Serine palmitoyltransferase-like protein (LDBPK_343530) in Leishmania donovani [E9BRF1]

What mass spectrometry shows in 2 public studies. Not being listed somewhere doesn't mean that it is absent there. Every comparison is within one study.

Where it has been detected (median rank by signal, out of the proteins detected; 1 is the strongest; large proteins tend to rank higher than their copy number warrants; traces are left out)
- cultured cells; rank 840 of 5800 (2 studies, 710 to 970)
- axenic amastigotes; rank 1100 of 2500 (1 study)

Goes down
- 48 h putrescine starvation vs putrescine-supplemented 0 h, in Leishmania donovani ornithine decarboxylase deletion (del-odc) promastigotes: 1.3x (n=3)